**Collagen type XV alpha 1 chain (A0A286X9D4), Cavia porcellus**

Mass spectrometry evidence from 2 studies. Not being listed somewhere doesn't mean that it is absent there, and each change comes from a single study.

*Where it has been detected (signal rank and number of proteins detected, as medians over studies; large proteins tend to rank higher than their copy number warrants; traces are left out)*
• cochlea	no. 760 of 1300 (1 study)
• sclera	no. 1800 of 6100 (1 study)
• choroid	no. 3600 of 6700 (1 study)